# Small glutamine-rich tetratricopeptide repeat-containing protein 2-like protein (CTHT_0031300), Chaetomium thermophilum

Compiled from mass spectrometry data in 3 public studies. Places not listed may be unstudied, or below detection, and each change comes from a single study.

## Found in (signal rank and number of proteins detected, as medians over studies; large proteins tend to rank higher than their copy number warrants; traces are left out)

cultured cells  #350 of 5000 (1 study)
mycelium  #480 of 3700 (1 study)

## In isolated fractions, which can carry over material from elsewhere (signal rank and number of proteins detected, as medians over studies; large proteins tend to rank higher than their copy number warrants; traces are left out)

cultured cells, high-molecular-weight SEC fractions  #640 of 3000 (1 study)